Oryza sativa Os08g0342400 – Os08g0342400 protein [Q6ZD10]

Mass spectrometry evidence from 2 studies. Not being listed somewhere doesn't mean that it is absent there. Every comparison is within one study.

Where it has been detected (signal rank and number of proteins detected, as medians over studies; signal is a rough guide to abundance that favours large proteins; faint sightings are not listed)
- cultured cells [#240 of 1900 (1 study)]
- shoot [#720 of 4300 (1 study)]
- shoot (Oryza sativa with Rhizoctonia solani) [#720 of 4300 (1 study)]